GNAI1 Guanine nucleotide-binding protein G(i) subunit alpha-1 in Macaca mulatta

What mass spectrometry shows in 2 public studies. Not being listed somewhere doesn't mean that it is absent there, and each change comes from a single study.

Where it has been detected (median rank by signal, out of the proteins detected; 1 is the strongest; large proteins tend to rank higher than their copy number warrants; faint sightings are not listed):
• frontal pole — rank 400 of 6000 (1 study)
• supramarginal gyrus — rank 420 of 6200 (1 study)
• superior temporal gyrus — rank 420 of 6000 (1 study)
• entorhinal cortex — rank 200 of 1300 (1 study)
• hypothalamus — rank 500 of 6100 (1 study)
• dorsolateral prefrontal cortex — rank 220 of 1100 (1 study)
• hippocampus — rank 580 of 5800 (1 study)
• primary visual cortex — rank 280 of 1200 (1 study)
• liver — rank 1400 of 4900 (1 study)
• skin of back — rank 1600 of 5300 (1 study)
• pancreas — rank 1600 of 5300 (1 study)
• pituitary gland — rank 2000 of 7200 (1 study)
• femoral artery — rank 1400 of 3500 (1 study)
• aortic arch — rank 1700 of 4800 (1 study)
• ovary — rank 1700 of 4400 (1 study)
• adrenal gland — rank 2200 of 7100 (1 study)
• ileocecum — rank 1900 of 5300 (1 study)
• stomach — rank 2300 of 6600 (1 study)
• femoral vein — rank 1600 of 3300 (1 study)
• carotid artery — rank 2000 of 4500 (1 study)
• lung — rank 2400 of 6200 (1 study)
• facial skin — rank 2100 of 3400 (1 study)
• spleen — rank 2900 of 6400 (1 study)
• duodenum — rank 3000 of 5900 (1 study)
• uterus — rank 3000 of 4800 (1 study)
• cecum — rank 3700 of 6500 (1 study)
• kidney — rank 3500 of 5900 (1 study)
• thyroid gland — rank 3400 of 5000 (1 study)